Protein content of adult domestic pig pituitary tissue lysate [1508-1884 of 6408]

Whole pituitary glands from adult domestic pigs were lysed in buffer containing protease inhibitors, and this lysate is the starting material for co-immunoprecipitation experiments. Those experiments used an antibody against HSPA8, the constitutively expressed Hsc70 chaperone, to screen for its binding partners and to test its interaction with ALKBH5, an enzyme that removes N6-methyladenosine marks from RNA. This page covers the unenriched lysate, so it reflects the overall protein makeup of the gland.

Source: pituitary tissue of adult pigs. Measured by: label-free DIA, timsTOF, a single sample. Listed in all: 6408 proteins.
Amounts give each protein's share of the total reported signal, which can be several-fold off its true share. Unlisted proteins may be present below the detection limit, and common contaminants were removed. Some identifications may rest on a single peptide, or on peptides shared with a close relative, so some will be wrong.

rank	gene or accession	protein id	protein	amount (ppm)
1508	CLASP2	A0A287AEM4	Cytoplasmic linker associated protein 2	110
1509	RFX5	A0A286ZNU7	Regulatory factor X5	110
1510	CSDE1	A0A287B2T9	Cold shock domain containing E1	110
1511	A0A480TJQ1	A0A480TJQ1	Ubiquitin conjugation factor E4	110
1512	AGTRAP	A0A5G2QVK6	Angiotensin II receptor associated protein	110
1513	TNC	A0A286ZR70	Tenascin C	110
1514	A0A4X1T6I9	A0A4X1T6I9	S5 DRBM domain-containing protein	110
1515	NIPSNAP2	A0A287ABB8	Nipsnap homolog 2	110
1516	A0A8D1L4R6	A0A8D1L4R6	Poly [ADP-ribose] polymerase	110
1517	A0A4X1UR33	A0A4X1UR33	Rab-GAP TBC domain-containing protein	110
1518	EIF3M	A0A5G2QQK9	Eukaryotic translation initiation factor 3 subunit M	110
1519	A0A8D0NPK4	A0A8D0NPK4	Trimethyllysine dioxygenase, mitochondrial	110
1520	RPS15	A0A287AMU5	Small ribosomal subunit protein uS19	110
1521	KIF3A	A0A4X1UWV9	Kinesin-like protein	110
1522	SRSF5	A0A286ZX74	Serine and arginine rich splicing factor 5	110
1523	NFIA	A0A287AFI4	Nuclear factor 1	110
1524	RASA1	A0A287A3J8	RAS p21 protein activator 1	110
1525	RPS17	A0A4X1ULB7	Small ribosomal subunit protein eS17	110
1526	A0A480XWP1	A0A480XWP1	RNA helicase	110
1527	HINT2	A0A4X1VTQ0	Histidine triad nucleotide binding protein 2	110
1528	WASHC5	A0A287A0F4	WASH complex subunit 5	110
1529	HDAC6	A0A287AB47	Histone deacetylase 6	110
1530	CRYM	A0A8D1EFY9	Ketimine reductase mu-crystallin	110
1531	GPX4	A0A4X1VUZ7	Glutathione peroxidase	110
1532	FUCA2	A0A4X1VIQ0	Alpha-L-fucosidase	110
1533	APIP	A0A4X1SQ67	Methylthioribulose-1-phosphate dehydratase	110
1534	ACSL3	A0A0B8RZS5	long-chain-fatty-acid--CoA ligase	110
1535	F11R	A0A4X1VS15	Junctional adhesion molecule A	110
1536	NAA15	A0A8D1KDN6	N(alpha)-acetyltransferase 15, NatA auxiliary subunit	110
1537	LRRC57	A0A8D1K737	Leucine rich repeat containing 57	110
1538	EIF2AK2	A0A287ABT2	Eukaryotic translation initiation factor 2 alpha kinase 2	110
1539	MMUT	A0A4X1V0D8	Methylmalonyl-CoA mutase, mitochondrial	110
1540	LONP1	A0A4X1VLD0	Lon protease homolog, mitochondrial	110
1541	NNT	A0A287B1U9	proton-translocating NAD(P)(+) transhydrogenase	110
1542	CLN5	A0A287B406	Bis(monoacylglycero)phosphate synthase CLN5	110
1543	AARSD1	A0A287BF30	Alanyl-tRNA editing protein Aarsd1	110
1544	A0A8D1BMD0	A0A8D1BMD0	Alpha-1,4 glucan phosphorylase	110
1545	GNPDA2	A0A4X1UI84	Glucosamine-6-phosphate isomerase	110
1546	GNAZ	A0A8D0XF24	G protein subunit alpha z	110
1547	BCKDHB	A0A4X1V4D8	3-methyl-2-oxobutanoate dehydrogenase (2-methylpropanoyl-transferring)	110
1548	PSMB2	A0A0B8RVK4	Proteasome subunit beta	110
1549	A0A4X1UNL5	A0A4X1UNL5	DNA/pantothenate metabolism flavoprotein C-terminal domain-containing protein	110
1550	GMPR	A0A4X1SPZ1	GMP reductase	110
1551	BCAT2	A0A4X1VUN5	Branched chain amino acid transaminase 2	110
1552	A0A480YYF0	A0A480YYF0	Rab3 GTPase-activating protein catalytic subunit	110
1553	A0A480JVY4	A0A480JVY4	DnaJ homolog subfamily C member 10	110
1554	A0A480TLZ8	A0A480TLZ8	Phosphatidylinositol 5-phosphate 4-kinase type-2 alpha	110
1555	TPPP	A0A286ZLY5	Tubulin polymerization promoting protein	110
1556	ELP3	A0A287A5Q9	Elongator complex protein 3	110
1557	OGA	A0A287A1M3	O-GlcNAcase	110
1558	SNX27	A0A286ZU70	Sorting nexin 27	110
1559	OSGEP	A0A8D0J405	N(6)-L-threonylcarbamoyladenine synthase	110
1560	RHOC	A0A4X1T6J6	Protein phosphatase, Mg2+/Mn2+ dependent 1J	110
1561	A0A481CI88	A0A481CI88	D-lactate dehydrogenase (cytochrome)	110
1562	DDX39A	A0A287BN69	RNA helicase	110
1563	NISCH	A0A287AIR8	Nischarin	110
1564	PCBD1	A0A4X1TCW0	Pterin-4-alpha-carbinolamine dehydratase	110
1565	LOC100518575	A0A4X1TYI7	Cytochrome c oxidase assembly factor 3	110
1566	A0A480Y227	A0A480Y227	Acetoacetyl-CoA synthetase	110
1567	A0A286ZLN6	A0A286ZLN6	Uncharacterized protein	110
1568	SPON2	A0A287APN4	Spondin 2	110
1569	A0A480NKX9	A0A480NKX9	NHL repeat-containing protein 2	110
1570	DNAJC13	A0A286ZNK9	DnaJ heat shock protein family (Hsp40) member C13	110
1571	LOC100127131	A0A4X1W772	Tubulin alpha chain	110
1572	RAB10	A0A4X1TSZ3	RAB10, member RAS oncogene family	110
1573	SSR3	A0A8D1G1A7	Translocon-associated protein subunit gamma	110
1574	SRPRA	A0A287BMR4	SRP receptor subunit alpha	110
1575	PRPF8	A0A4X1U8G2	Pre-mRNA processing factor 8	110
1576	A0A4X1TLJ7	A0A4X1TLJ7	Putative tyrosine-protein phosphatase auxilin isoform 1	110
1577	A0A480V031	A0A480V031	FYVE and coiled-coil domain-containing protein 1 isoform X1	110
1578	A0A480W0D6	A0A480W0D6	Cystatin-C	110
1579	A0A481A4F4	A0A481A4F4	Acylglycerol kinase, mitochondrial	110
1580	SLC7A14	A0A4X1VF89	Solute carrier family 7 member 14	100
1581	SNRNP200	A0A8D0LQ54	U5 small nuclear ribonucleoprotein 200 kDa helicase	100
1582	A0A480T0X9	A0A480T0X9	Testin	100
1583	A0A480RJF0	A0A480RJF0	Kelch repeat and BTB domain-containing protein 11	100
1584	GPC1	A0A287ATH4	Glypican-1	100
1585	EIF6	A0A4X1T930	Eukaryotic translation initiation factor 6	100
1586	AMPD3	A0A286ZPN9	AMP deaminase	100
1587	A0A480TL67	A0A480TL67	Vacuolar protein sorting-associated protein 11 homolog	100
1588	A0A4X1TGC5	A0A4X1TGC5	Golgi resident protein GCP60	100
1589	EXTL2	A0A286ZNT6	Exostosin like glycosyltransferase 2	100
1590	TBC1D24	A0A4X1VUP7	TBC1 domain family member 24	100
1591	PICALM	A0A286ZU42	Phosphatidylinositol binding clathrin assembly protein	100
1592	A0A480VF32	A0A480VF32	Constitutive coactivator of PPAR-gamma-like protein 2 isoform 1	100
1593	FAAH	A0A287B2N9	fatty acid amide hydrolase	100
1594	SF1	A0A287BC34	Splicing factor 1	100
1595	RAP1GDS1	A0A8D0ZDZ0	Rap1 GTPase-GDP dissociation stimulator 1	100
1596	CLCC1	A0A287AUI7	Chloride channel CLIC-like protein 1	100
1597	LOC100513346	A0A4X1VMF0	Coronin	100
1598	A0A480WXZ7	A0A480WXZ7	Probable ATP-dependent RNA helicase DDX46	100
1599	A0A480N4J2	A0A480N4J2	Histone deacetylase 1	100
1600	SLC6A17	A0A8D0LN11	Transporter	100
1601	ASRGL1	A0A287AUX9	Isoaspartyl peptidase/L-asparaginase	100
1602	ILVBL	A0A286ZIW5	2-hydroxyacyl-CoA lyase 2	100
1603	AASDHPPT	A0A287AUH5	L-aminoadipate-semialdehyde dehydrogenase-phosphopantetheinyl transferase	100
1604	ERLIN1	A0A4X1U5E3	Erlin	100
1605	A0A4X1VQZ0	A0A4X1VQZ0	phosphoinositide 5-phosphatase	100
1606	A0A480XMW2	A0A480XMW2	WD repeat-containing protein 48	100
1607	PSMB7	A1XQU1	Proteasome subunit beta type-7	100
1608	ACOT9	A0A480V3W7	Acyl-CoA thioesterase 9	100
1609	A0A8D0WBL7	A0A8D0WBL7	Large ribosomal subunit protein uL29m	100
1610	CHKB	A0A4X1UHD4	ethanolamine kinase	100
1611	WFS1	A0A287BFZ3	Wolframin ER transmembrane glycoprotein	100
1612	A0A481BAE5	A0A481BAE5	Delta-aminolevulinic acid dehydratase	100
1613	A0A8D1KWJ7	A0A8D1KWJ7	Regulator of chromosome condensation 2	100
1614	SLK	A0A287APG0	non-specific serine/threonine protein kinase	100
1615	ERLEC1	A0A0B8RTQ6	Endoplasmic reticulum lectin	100
1616	STAT3	A0A2C9F3G4	Signal transducer and activator of transcription	100
1617	UBE2O	A0A287B778	Ubiquitin conjugating enzyme E2 O	100
1618	NELL2	A0A287B1U6	Protein kinase C-binding protein NELL2	100
1619	A0A287ACW2	A0A287ACW2	Peptidase M24 domain-containing protein	100
1620	MVD	A0A287AB49	Diphosphomevalonate decarboxylase	100
1621	A0A4X1UUG1	A0A4X1UUG1	Oxysterol-binding protein	100
1622	CC2D1A	A0A287AAX8	Coiled-coil and C2 domain containing 1A	100
1623	MAN1B1	A0A287A7G4	alpha-1,2-Mannosidase	100
1624	A0A480YT88	A0A480YT88	Opioid growth factor receptor	100
1625	CHM	A0A4X1W5E6	Rab proteins geranylgeranyltransferase component A	100
1626	TMEM258	A0A4X1VMF9	Dolichyl-diphosphooligosaccharide-protein glycosyltransferase subunit TMEM258	100
1627	A0A4X1SUP3	A0A4X1SUP3	Ig-like domain-containing protein	100
1628	PPM1A	A0A286ZNX8	protein-serine/threonine phosphatase	100
1629	ITPR1	A0A8D0M2F6	Inositol 1,4,5-trisphosphate receptor	100
1630	LCP1	A0A287ANV7	Lymphocyte cytosolic protein 1	100
1631	SNRPG	A0A4X1W3U9	Small nuclear ribonucleoprotein G	100
1632	ZNF207	A0A286ZT20	Zinc finger protein 207	100
1633	A0A480JS00	A0A480JS00	DNA topoisomerase 2	100
1634	A0A4X1TMP8	A0A4X1TMP8	Beta-1,4-glucuronyltransferase 1	100
1635	DEK	A0A0B8RT07	DEK proto-oncogene	100
1636	A0A287B8C9	A0A287B8C9	5-AMP-activated protein kinase subunit gamma-1	100
1637	A0A480M4B0	A0A480M4B0	[phosphatase 2A protein]-leucine-carboxy methyltransferase	100
1638	LRRC47	A0A287AYY7	Leucine rich repeat containing 47	100
1639	NDUFS3	A0A286ZNN4	NADH dehydrogenase [ubiquinone] iron-sulfur protein 3, mitochondrial	100
1640	COASY	A0A4X1U0F5	Bifunctional coenzyme A synthase	100
1641	TBCB	A0A8D0NB74	CAP-Gly domain-containing protein	100
1642	LXN	A0A8D1I9F1	Latexin	100
1643	A0A480TIQ5	A0A480TIQ5	Prostaglandin F2 receptor negative regulator isoform X1	100
1644	POMGNT2	F1SRD5	Protein O-linked-mannose beta-1,4-N-acetylglucosaminyltransferase 2	99
1645	APOA4	A0A4X1T1L0	Apolipoprotein A-IV	99
1646	RRAGC	A0A287ASH4	Ras-related GTP-binding protein	99
1647	CAAP1	A0A8D0LGC7	Phospholipase A2 activating protein	99
1648	MEST	A0A286ZNT3	Mesoderm specific transcript	99
1649	A0A480ISU4	A0A480ISU4	Protein kinase C	99
1650	A0A4X1SPJ0	A0A4X1SPJ0	Cadherin domain-containing protein	99
1651	EMC2	A0A4X1TGK6	ER membrane protein complex subunit 2	99
1652	GLS	A0A287BFF4	glutaminase	99
1653	A0A8D0MMF4	A0A8D0MMF4	Large ribosomal subunit protein uL11	99
1654	DYNLL2	A0A4X1SJK3	Dynein light chain	99
1655	NEFL	A0A4X1VDU1	Neurofilament light polypeptide	99
1656	THBS3	A0A287AK31	Thrombospondin-3 isoform 1	99
1657	A0A480IQU2	A0A480IQU2	non-specific serine/threonine protein kinase	99
1658	TMED2	A0A0B8RZZ5	Transmembrane emp24 domain trafficking protein 2	99
1659	STX12	A0A4X1U173	Syntaxin 12	99
1660	A0A480PSQ0	A0A480PSQ0	S-adenosylhomocysteine hydrolase-like protein 1 isoform a	99
1661	A0A4X1VFW3	A0A4X1VFW3	PPM-type phosphatase domain-containing protein	98
1662	NBEA	A0A287BJF5	Neurobeachin	98
1663	NDUFC2	A0A480JRW3	NADH dehydrogenase [ubiquinone] 1 subunit C2	98
1664	SEC61A2	A0A287AUZ6	SEC61 translocon subunit alpha 2	98
1665	ATP2C1	A0A0B8RZR3	Calcium-transporting ATPase	98
1666	A0A096ZXA2	A0A096ZXA2	Serine/threonine-protein kinase OSR1	98
1667	ARF5	A0A5G2QS08	ADP ribosylation factor 5	98
1668	ANKFY1	A0A287B5D6	Ankyrin repeat and FYVE domain containing 1	98
1669	DNM3	A0A287A869	dynamin GTPase	98
1670	A0A4X1V4K3	A0A4X1V4K3	Neurobeachin like 1	98
1671	RPL31	P62901	Large ribosomal subunit protein eL31	98
1672	UAP1L1	A0A287AAG0	UDP-N-acetylglucosamine pyrophosphorylase 1 like 1	98
1673	AGPAT3	A0A4X1TE98	1-acylglycerol-3-phosphate O-acyltransferase 3	97
1674	STAT2	A0A4X1W8D9	Signal transducer and activator of transcription	97
1675	SYNGR1	A0A287AWM5	Synaptogyrin 1	97
1676	A0A480QBE6	A0A480QBE6	Tripartite motif-containing protein 2	97
1677	TOMM40	A0A4X1W478	Mitochondrial import receptor subunit TOM40 homolog	97
1678	SLC25A24	A0A4X1THN7	EF-hand domain-containing protein	97
1679	GTPBP1	A0A0B8RZJ1	GTP-binding protein 1	97
1680	NPTXR	A0A4X1VSZ9	Neuronal pentraxin receptor	97
1681	A0A287BRU6	A0A287BRU6	Tyrosine-protein kinase	97
1682	A0A4X1UJ60	A0A4X1UJ60	Ragulator complex protein LAMTOR3	96
1683	RIGI	A0A287AFP7	RNA helicase	96
1684	STARD3NL	A0A4X1UTG1	STARD3 N-terminal like	96
1685	TP53RK	A0A4X1U5G0	non-specific serine/threonine protein kinase	96
1686	MAP1A	A0A287AYD5	Microtubule associated protein 1A	96
1687	APPL2	A0A8D0M6P6	Adaptor protein, phosphotyrosine interacting with PH domain and leucine zipper 2	96
1688	VPS4B	A0A287BA12	Vacuolar protein sorting 4 homolog B	96
1689	BAG6	A0A2C9F389	Large proline-rich protein BAG6	95
1690	A0A480I2E4	A0A480I2E4	Kinesin light chain	95
1691	FERMT2	A0A287AD53	FERM domain containing kindlin 2	95
1692	ACOT13	A0A4X1VNM5	Acyl-CoA thioesterase 13	95
1693	OAS2	A0A287A8Q1	2-5 oligoadenylate synthase	95
1694	A0A4X1VZ41	A0A4X1VZ41	Threonine synthase-like 2	95
1695	RNF8	A0A8D1Q4H9	E3 ubiquitin-protein ligase RNF8	94
1696	A0A4X1UED9	A0A4X1UED9	Heat shock-related 70 kDa protein 2	94
1697	GNAI1	A0A480UI36	Guanine nucleotide-binding protein G(i) subunit alpha-1	94
1698	GAR1	A0A4X1UY81	H/ACA ribonucleoprotein complex subunit	94
1699	A0A4X1SJF6	A0A4X1SJF6	Prolyl endopeptidase	94
1700	PRX	A0A287AUV6	Periaxin	94
1701	A0A480J4C2	A0A480J4C2	AP-2 complex subunit alpha	94
1702	RALA	A0A8D0TBS4	RAS like proto-oncogene A	94
1703	FIS1	A0A4X1UIB2	Mitochondrial fission 1 protein	94
1704	LOC100154081	A0A287AYP1	Protein NipSnap homolog 3A isoform 1	93
1705	ACTL6A	A0A4X1V4J6	Actin like 6A	93
1706	A0A4X1UCQ4	A0A4X1UCQ4	Ragulator complex protein LAMTOR4	93
1707	ZRANB2	A0A480LKZ8	Zinc finger Ran-binding domain-containing protein 2	93
1708	PACSIN2	A0A287A178	Protein kinase C and casein kinase substrate in neurons 2	93
1709	A0A480L3H4	A0A480L3H4	Hemicentin-2 isoform X7-like	93
1710	A0A480P2R0	A0A480P2R0	Protein AMBP	93
1711	DHX36	A0A4X1SSZ9	RNA helicase	93
1712	A0A480JYS1	A0A480JYS1	NADH dehydrogenase [ubiquinone] iron-sulfur protein 2, mitochondrial	93
1713	A0A4X1WB18	A0A4X1WB18	C2 domain-containing protein	93
1714	VPS13C	A0A4X1TTW8	Vacuolar protein sorting 13 homolog C	93
1715	A0A480XDV0	A0A480XDV0	Dolichyl-diphosphooligosaccharide--protein glycosyltransferase subunit 1	93
1716	NUDCD1	A0A4X1TFH9	NudC domain-containing protein 1	93
1717	A0A480KTA9	A0A480KTA9	TBC1 domain family member 1 isoform X14	93
1718	A0A480QVK0	A0A480QVK0	oxoglutarate dehydrogenase (succinyl-transferring)	92
1719	LMAN2L	A0A4X1VYN8	Lectin, mannose binding 2 like	92
1720	A0A480U566	A0A480U566	WD repeat-containing protein 13 isoform X1	92
1721	TCAF1	A0A287AH66	TRPM8 channel associated factor 1	92
1722	A0A480R4A8	A0A480R4A8	Cullin-7 isoform X6	92
1723	A0A480HFW1	A0A480HFW1	ATP-dependent RNA helicase DHX30	92
1724	OPLAH	A0A5G2QF41	5-oxoprolinase, ATP-hydrolysing	92
1725	A0A480N4X7	A0A480N4X7	40S ribosomal protein S26	92
1726	A0A480QHX0	A0A480QHX0	Methyl-CpG-binding protein 2	92
1727	ATE1	A0A287BP37	Arginyl-tRNA--protein transferase 1	92
1728	MAPK8IP3	A0A287A3B0	Mitogen-activated protein kinase 8 interacting protein 3	92
1729	A0A480P340	A0A480P340	Isocitrate dehydrogenase	92
1730	A0A480KQB2	A0A480KQB2	Myb-binding protein 1A isoform 2	92
1731	ZYG11B	A0A8D0UGY4	Sterol carrier protein 2	92
1732	ADIPOQ	A0A287AHI7	Adiponectin, C1Q and collagen domain containing	91
1733	PTGR3	A0A287A6F5	Prostaglandin reductase 3	91
1734	A0A480Q345	A0A480Q345	Adenylosuccinate lyase	91
1735	CORO1A	A0A286ZUJ1	Coronin	91
1736	MYL6	A0A480I0Y2	Myosin light chain 6	91
1737	PKN2	A0A286ZLF6	protein kinase C	91
1738	A0A480MZM5	A0A480MZM5	Signal peptidase complex catalytic subunit SEC11	91
1739	HSPB1	A0A2C9F366	Heat shock protein beta-1	91
1740	BORCS6	A0A4X1V944	BLOC-1 related complex subunit 6	91
1741	SCAMP2	A0A287AXL2	Secretory carrier-associated membrane protein	91
1742	HMOX2	A0A4X1VRH0	heme oxygenase (biliverdin-producing)	91
1743	A0A8D0ZD59	A0A8D0ZD59	Alpha-methylacyl-CoA racemase	91
1744	TM9SF1	A0A4X1SP11	Transmembrane 9 superfamily member	91
1745	DCAF8	A0A287ACI8	DDB1 and CUL4 associated factor 8	91
1746	A0A480QLZ8	A0A480QLZ8	Sugar phosphate phosphatase	91
1747	COG1	A0A8D1Z041	Conserved oligomeric Golgi complex subunit 1	91
1748	IDE	A0A0B8RVT7	Insulin-degrading enzyme	91
1749	SORBS2	A0A287A9Z6	Sorbin and SH3 domain containing 2	91
1750	GGH	A0A286ZMB2	folate gamma-glutamyl hydrolase	91
1751	LSM4	A0A4X1U7N0	U6 snRNA-associated Sm-like protein LSm4	90
1752	NQO2	A0A287AQM9	N-ribosyldihydronicotinamide:quinone dehydrogenase 2	90
1753	COBLL1	A0A286ZK31	Cordon-bleu WH2 repeat protein like 1	90
1754	A0A8D0VLE0	A0A8D0VLE0	Reticulon	90
1755	EMC6	A0A4X1UAQ2	ER membrane protein complex subunit 6	90
1756	GDAP1	A0A8D1XM17	Ganglioside induced differentiation associated protein 1	90
1757	TSPAN3	A0A4X1TWF7	Tetraspanin	90
1758	WDR54	A0A4X1W627	WD repeat domain 54	90
1759	VPS16	A0A287A9L5	Vacuolar protein sorting-associated protein 16 homolog	90
1760	DDAH2	A0A287A5S7	DDAH family member 2, ADMA-independent	90
1761	GPLD1	A0A4X1VH51	Phosphatidylinositol-glycan-specific phospholipase D	90
1762	NUDT21	A0A286ZWI2	Cleavage and polyadenylation specificity factor subunit 5	90
1763	MTCH1	A0A4X1SRP9	Mitochondrial carrier homolog 1	89
1764	ATP1A3	A0A286ZRK2	Sodium/potassium-transporting ATPase subunit alpha	89
1765	FOLR2	A0A287BJS7	Folate receptor 2 (fetal)	89
1766	TRIP11	A0A287A2D7	Thyroid hormone receptor interactor 11	89
1767	ADISSP	A0A287AJN3	Adipose-secreted signaling protein	89
1768	CERT1	A0A4X1SSU0	Ceramide transfer protein	89
1769	A0A4X1T1E4	A0A4X1T1E4	Mitochondrial proton/calcium exchanger protein	89
1770	GSK3B	A0A0B8S076	Glycogen synthase kinase-3 beta	89
1771	PTPRZ1	A0A287BQK7	protein-tyrosine-phosphatase	89
1772	A0A480TWD4	A0A480TWD4	Exocyst complex component 3	89
1773	A0A4X1T429	A0A4X1T429	Ig-like domain-containing protein	89
1774	A0A4X1VXR8	A0A4X1VXR8	Alpha-L-fucosidase	89
1775	SERINC3	A0A287BLF3	Serine incorporator 3	88
1776	MAP2K2	A0A4X1VTZ6	Dual specificity mitogen-activated protein kinase kinase 2	88
1777	RPL26L1	A0A8D1DIF0	KOW domain-containing protein	88
1778	HACD3	A0A4X1TH57	Very-long-chain (3R)-3-hydroxyacyl-CoA dehydratase	88
1779	MME	A0A4X1SQE6	Neprilysin	88
1780	ARFGEF1	A0A8D0UK54	ADP ribosylation factor guanine nucleotide exchange factor 1	88
1781	NPLOC4	A0A287B880	NPL4 homolog, ubiquitin recognition factor	88
1782	RMDN1	A0A286ZK35	Regulator of microtubule dynamics protein 1	88
1783	SERTAD2	A0A287AI46	SERTA domain containing 2	88
1784	A0A8D1JX34	A0A8D1JX34	Uncharacterized protein	88
1785	EPB41L1	A0A286ZJ88	Erythrocyte membrane protein band 4.1 like 1	88
1786	MSI2	A0A286ZLC8	Musashi RNA binding protein 2	88
1787	DDRGK1	A0A287BDR8	DDRGK domain-containing protein 1	88
1788	A0A480IFX5	A0A480IFX5	DNA polymerase	88
1789	NME1	A0A287AS29	Nucleoside diphosphate kinase	88
1790	A0A4X1VBY1	A0A4X1VBY1	MAGE domain-containing protein	88
1791	ACAT2	A0A0B8RZS7	Sterol O-acyltransferase 2	88
1792	MBNL2	A0A286ZRQ4	Muscleblind 2-like protein	88
1793	A0A480TRQ6	A0A480TRQ6	UDP-glucuronic acid decarboxylase 1	87
1794	MADD	A0A286ZQM2	MAP kinase-activating death domain protein	87
1795	WDR5	A0A480F1C4	WD repeat domain 5	87
1796	A0A8D1WBD8	A0A8D1WBD8	Valine--tRNA ligase	87
1797	A0A4X1SLB9	A0A4X1SLB9	Superkiller viralicidic activity 2-like 2	87
1798	SNRPA	A0A2C9F345	U1 small nuclear ribonucleoprotein A	87
1799	A0A480XWA6	A0A480XWA6	LIM and cysteine-rich domains protein 1 isoform 1	87
1800	IGSF8	A0A4X1VP56	Immunoglobulin superfamily member 8	87
1801	NAMPT	A0A287B8D3	Nicotinamide phosphoribosyltransferase	87
1802	MAPT	A0A286ZJ75	Microtubule-associated protein	87
1803	SUMO3	A0A287AD21	Small ubiquitin-related modifier	87
1804	A0A480PDR7	A0A480PDR7	3-ketoacyl-CoA thiolase, peroxisomal isoform a	87
1805	FCGRT	A0A287B0Z5	IgG receptor FcRn large subunit p51	87
1806	PFN2	A0A4X1SZR4	Profilin	87
1807	A0A480LV24	A0A480LV24	Alpha-2-macroglobulin receptor-associated protein	86
1808	SRP14	A0A4X1US95	Signal recognition particle 14 kDa protein	86
1809	FTH1	A0A287AL10	Ferritin	86
1810	MRPS15	A0A287AKS1	Small ribosomal subunit protein uS15m	86
1811	YIPF6	A0A4X1VVT6	Protein YIPF	86
1812	CDC42BPB	A0A287AEG0	non-specific serine/threonine protein kinase	86
1813	COTL1	A0A287AJU1	Coactosin like F-actin binding protein 1	86
1814	A0A480EI62	A0A480EI62	Constitutive coactivator of peroxisome proliferator-activated receptor gamma isoform a	86
1815	CAB39	A0A287AUZ3	Calcium binding protein 39	86
1816	WDFY1	A0A287AXD6	WD repeat and FYVE domain containing 1	86
1817	HEPH	A0A287A2X7	ferroxidase	86
1818	A0A4X1VWS6	A0A4X1VWS6	CRAL-TRIO domain-containing protein	86
1819	A0A480JBG5	A0A480JBG5	Ubiquitin carboxyl-terminal hydrolase	85
1820	TM7SF2	A0A480QTI0	Delta(14)-sterol reductase TM7SF2	85
1821	ABHD10	A0A287AL53	Abhydrolase domain containing 10, depalmitoylase	85
1822	A0A480QWI2	A0A480QWI2	ubiquitinyl hydrolase 1	85
1823	PDPR	A0A0B8RSF3	Pyruvate dehydrogenase phosphatase regulatory subunit	85
1824	CLASP1	A0A4X1SE41	Cytoplasmic linker associated protein 1	85
1825	A0A481BDL9	A0A481BDL9	Acyl-CoA dehydrogenase family member 11	85
1826	A0A480RLB4	A0A480RLB4	TATA element modulatory factor	85
1827	ABI2	A0A287A2E5	Abl interactor 2	85
1828	CSNK2A2	A0A4X1UVZ5	Casein kinase II subunit alpha	84
1829	RAB4B	A0A8D1E2Y6	RAB4B, member RAS onco family	84
1830	LGMN	A0A0B8RSP0	Legumain	84
1831	VPS36	A0A4X1SQ51	Vacuolar protein-sorting-associated protein 36	84
1832	GYG1	A0A286ZUI9	glycogenin glucosyltransferase	84
1833	PLCL1	A0A0B8S030	Phosphoinositide phospholipase C	84
1834	DYNC1I1	A0A287AZJ1	Cytoplasmic dynein 1 intermediate chain 1 isoform X1	84
1835	A0A8D0Y1B9	A0A8D0Y1B9	Beta-1-syntrophin	84
1836	AP3M1	A0A0B8RT88	Adaptor-related protein complex 3, mu 1 subunit	84
1837	PRRC2C	A0A0B8S026	Proline-rich coiled-coil 2C	84
1838	GUSB	A0A2C9F3C0	Beta-glucuronidase	84
1839	PNPLA6	A0A0B8S029	Patatin-like phospholipase domain containing 6	84
1840	A0A8D0QS99	A0A8D0QS99	Prolylcarboxypeptidase	84
1841	CDS2	A0A4X1UHI6	Phosphatidate cytidylyltransferase	84
1842	CYB561	A0A4X1T423	Transmembrane ascorbate-dependent reductase CYB561	84
1843	EIF2A	A0A287AUH4	Eukaryotic translation initiation factor 2A	84
1844	UQCR10	A0A8D1J3N6	Complex III subunit 9	84
1845	LOC100624032	A0A8D1XSL4	Arylsulfatase D	84
1846	A0A286ZU55	A0A286ZU55	C4b-binding protein alpha chain isoform X1	84
1847	A0A480VKE5	A0A480VKE5	Prenylcysteine oxidase-like	83
1848	CYCS	P62895	Cytochrome c	83
1849	PRKAG2	A0A287BS98	Protein kinase AMP-activated non-catalytic subunit gamma 2	83
1850	HERC4	A0A481B9G9	HECT and RLD domain containing E3 ubiquitin protein ligase 4	83
1851	MYO1E	A0A0B8RSK1	Myosin IE	83
1852	A0A8D0M516	A0A8D0M516	Uncharacterized protein	83
1853	A0A480Y3H6	A0A480Y3H6	BRISC complex subunit Abraxas 2	83
1854	PTRH2	A0A8D1ACD3	peptidyl-tRNA hydrolase	83
1855	A0A481CYY9	A0A481CYY9	Protein phosphatase 1 regulatory subunit	83
1856	A0A4X1SR59	A0A4X1SR59	Ubiquitin conjugation factor E4	83
1857	A0A480S3I8	A0A480S3I8	Phospholipase B-like	83
1858	TIMM13	A0A4X1VSY2	Mitochondrial import inner membrane translocase subunit	83
1859	TOM1L2	A0A287BAN7	TOM1-like protein 2 isoform 3	83
1860	TBC1D8B	A0A4X1W6L8	TBC1 domain family member 8B	83
1861	NLN	A0A480E8P3	Neurolysin, mitochondrial	83
1862	A0A480U1E0	A0A480U1E0	Dystrobrevin	83
1863	BRAF	A0A286ZJW4	non-specific serine/threonine protein kinase	83
1864	WDR37	A0A286ZZ41	WD repeat-containing protein 37	83
1865	GUCY1B1	A0A4X1U7N1	Guanylate cyclase soluble subunit beta-1	83
1866	P2RX4	A0A286ZYA9	P2X purinoceptor	83
1867	BCHE	A0A4X1VEU5	Carboxylic ester hydrolase	82
1868	A0A480U187	A0A480U187	H/ACA ribonucleoprotein complex subunit DKC1	82
1869	PI4K2A	A0A4X1U7Y0	Phosphatidylinositol 4-kinase type 2	82
1870	ST14	A0A287AP26	ST14 transmembrane serine protease matriptase	82
1871	CALD1	A0A8D0YJZ7	Caldesmon 1	82
1872	CCAR2	A0A4X1VER4	DBC1/CARP1 catalytically inactive NUDIX hydrolase domain-containing protein	82
1873	CSNK2A1	A0A4X1SPI6	Casein kinase II subunit alpha	82
1874	SCFD2	A0A4X1U9Q4	Sec1 family domain containing 2	82
1875	CTPS2	A0A480TY64	CTP synthase	82
1876	A0A8D0T773	A0A8D0T773	Aminopeptidase	82
1877	SRR	A0A8D1JSY5	L-serine ammonia-lyase	82
1878	A0A480VDC2	A0A480VDC2	Golgi to ER traffic protein 4 homolog	82
1879	RPRD1B	A0A287B8F2	Regulation of nuclear pre-mRNA domain-containing protein	82
1880	FAM20B	A0A8D0JM33	FAM20B glycosaminoglycan xylosylkinase	82
1881	PPCS	A0A4X1W858	Phosphopantothenoylcysteine synthetase	82
1882	HDAC2	A0A4X1V3N6	Histone deacetylase	82
1883	SOS1	A0A0B8RT53	Son of sevenless-like 1	82
1884	A0A4X1SGH3	A0A4X1SGH3	E3 ubiquitin/ISG15 ligase TRIM25	82